== 1-acyl-sn-glycerol-3-phosphate acyltransferase (plsC), Escherichia coli ==

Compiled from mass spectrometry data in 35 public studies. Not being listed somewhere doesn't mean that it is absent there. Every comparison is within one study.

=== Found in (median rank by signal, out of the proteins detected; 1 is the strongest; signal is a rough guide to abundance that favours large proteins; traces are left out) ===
• biofilm [no. 640 of 2400 (1 study)]
• cultured cells (Escherichia coli with Escherichia virus T7) [no. 890 of 2700 (1 study)]
• cultured cells [no. 1100 of 2000 (27 studies, middle half 960 to 1300)]

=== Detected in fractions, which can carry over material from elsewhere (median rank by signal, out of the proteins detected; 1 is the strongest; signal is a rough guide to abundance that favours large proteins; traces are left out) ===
• cultured cells, membrane vesicles, gradient fraction 4 [no. 320 of 2000 (1 study)]
• cultured cells, membrane vesicles, gradient fraction 5 [no. 340 of 2000 (1 study)]
• cultured cells, membrane vesicles, gradient fraction 2 [no. 230 of 760 (1 study)]
• cultured cells, membrane vesicles, gradient fraction 3 [no. 340 of 1600 (1 study)]
• cultured cells, insoluble fraction [no. 380 of 1900 (1 study)]
• cultured cells, membrane vesicles, gradient fraction 6 [no. 410 of 2000 (1 study)]
• cultured cells, membranes [no. 490 of 2000 (1 study)]
• cultured cells, membrane vesicles, gradient fraction 7 [no. 580 of 2000 (1 study)]

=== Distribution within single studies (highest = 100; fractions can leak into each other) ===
• fractions of cultured cells: membrane vesicles, gradient fraction 4 100, membrane vesicles, gradient fraction 5 87, membrane vesicles, gradient fraction 3 80, membrane vesicles, gradient fraction 6 64, down to membrane vesicles 24
• fractions of cultured cells: Tris/SDS-soluble fraction 100, Tris/Triton X-100-soluble fraction 74

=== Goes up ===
• Escherichia coli K-12 MG1655 cells grown in MOPS glucose minimal medium | aerobic vs anaerobic growth, wild type | 1.7x (n=3)
• Escherichia coli K-12 MG1655 cells grown in Gutnick minimal medium and nitrogen-starved for 24 h | hfq deletion vs wild type | 2x (n=3)
• Escherichia coli ATCC 25922 grown to early stationary phase in Mueller-Hinton broth | nitroxoline-resistant mutant M7 vs wild type | 2x (n=4)
• Escherichia coli ATCC 25922 grown to early stationary phase in Mueller-Hinton broth | nitroxoline-resistant mutant M10 vs wild type | 1.8x (n=4)
• engineered formatotrophic Escherichia coli K4 strains carrying the mevalonate pathway plasmid | K4M* strain vs K4e parental strain, during mevalonate production | 2.8x (n=4)
• engineered formatotrophic Escherichia coli K4 strains carrying the mevalonate pathway plasmid | evolved K4Me1 vs K4e parental strain, during mevalonate production | 3.4x (n=4)
• engineered formatotrophic Escherichia coli K4 strains carrying the mevalonate pathway plasmid | evolved K4Me2 vs K4e parental strain, during mevalonate production | 4.4x (n=4)

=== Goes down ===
• biofilms of Escherichia coli variant TMN_2 derived from strain Ec1655 vs biofilms of Escherichia coli strain Ec1655 | TMN-selected variant TMN_2 vs parental strain, both water controls | 2.2x (n=4)
• Escherichia coli MG1655 cells grown in LB | dnaKJ and lon deletion vs wild type | 1.7x (n=2)
• Escherichia coli K-12 cells | editing-deficient IleRS vs wild-type IleRS, both with clpB deletion and valine added | 1.6x (n=4)
• Escherichia coli K-12 cells | editing-deficient IleRS vs wild-type IleRS, both with clpB deletion and norvaline added | 1.7x (n=4)
• Escherichia coli K-12 cells | norvaline added vs no addition, editing-deficient IleRS with clpB deletion | 1.8x (n=4)
• Escherichia coli K-12 cells | norvaline added vs no addition, editing-deficient IleRS | 1.5x (n=4)
• soluble fraction of E. coli delta metC cells grown in minimal medium to stationary phase | Resc4 expression vs natural metC expression | 2.5x (n=3)

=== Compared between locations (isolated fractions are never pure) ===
• Escherichia coli K-12 MG1655 cells grown in LB to early stationary phase | Tris/Triton X-100-soluble fraction vs Tris-soluble fraction | quantified only in Triton-soluble (n=3)
• Escherichia coli K-12 MG1655 cells grown in LB to early stationary phase | Tris/SDS-soluble fraction vs Tris-soluble fraction | quantified only in SDS-soluble (n=3)